Title: PRDX3 (Thioredoxin domain-containing protein) in Gallus gallus

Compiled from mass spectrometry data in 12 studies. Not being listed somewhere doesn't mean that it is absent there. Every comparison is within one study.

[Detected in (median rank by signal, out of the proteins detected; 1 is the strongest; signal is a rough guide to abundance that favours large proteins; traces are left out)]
• midbrain; #200 of 5800 (1 study)
• liver; #170 of 3300 (2 studies, 110 to 230)
• chondrogenic micromass culture; #270 of 5900 (1 study)
• brain; #460 of 6300 (1 study)
• breast muscle; #170 of 840 (2 studies, 120 to 230)
• skeletal muscle; #240 of 1000 (1 study)
• DT40 cells; #560 of 4100 (1 study)
• embryonic fibroblasts; #560 of 2300 (1 study)
• bursa of Fabricius (Gallus gallus with Reticuloendotheliosis virus); #1200 of 5600 (1 study)

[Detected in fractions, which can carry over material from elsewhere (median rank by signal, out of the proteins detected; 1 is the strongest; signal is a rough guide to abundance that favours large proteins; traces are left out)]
• pectoralis major muscle, sarcoplasmic reticulum; #61 of 1700 (1 study)

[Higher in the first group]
• chondrogenic micromass cultures from chicken embryonic limb bud chondroprogenitor cells | day 15 vs day 1 of chondrogenic culture | 3.4x (n=3)
• chondrogenic micromass cultures from chicken embryonic limb bud chondroprogenitor cells | day 6 vs day 1 of chondrogenic culture | 2.3x (n=3)

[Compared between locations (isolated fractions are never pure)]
• Gallus gallus embryo cells | migrasomes (trypsin) vs cell body | 2.3x higher (n=2)